**Clostridioides difficile hadC Subunit of oxygen-sensitive 2-hydroxyisocaproyl-CoA dehydratase C**

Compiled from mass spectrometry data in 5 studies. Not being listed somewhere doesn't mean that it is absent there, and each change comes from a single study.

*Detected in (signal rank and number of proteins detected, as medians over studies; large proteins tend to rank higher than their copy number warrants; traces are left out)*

- spores | no. 14 of 1100 (1 study)
- cultured cells (Clostridioides difficile with Agathobacter rectalis) | no. 31 of 1700 (1 study)
- cultured cells | no. 58 of 1600 (3 studies, 40 to 63)

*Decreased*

- spores of Clostridioides difficile 630 vs vegetative cells of Clostridioides difficile 630 grown in culture; spores vs vegetative cells: 6.4-fold (n=3)